# Cpr62Bc Cuticular protein 62Bc, isoform A, Drosophila melanogaster

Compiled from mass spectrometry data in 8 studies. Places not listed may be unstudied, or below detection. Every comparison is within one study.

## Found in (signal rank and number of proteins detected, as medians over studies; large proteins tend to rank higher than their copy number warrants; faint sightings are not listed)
- head	no. 270 of 5300 (3 studies, 110 to 340)
- female reproductive tract	no. 310 of 1700 (1 study)
- whole body	no. 900 of 4900 (2 studies, 890 to 910)
- flight muscle	no. 620 of 2200 (1 study)
- prepupa	no. 3500 of 6900 (1 study)

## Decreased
- salm knockdown vs wild type — indirect flight muscles of adult Drosophila melanogaster — 1.9-fold (n=2)

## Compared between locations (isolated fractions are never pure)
- jump muscle vs flight muscle — Drosophila melanogaster — 1.7-fold lower (n=2)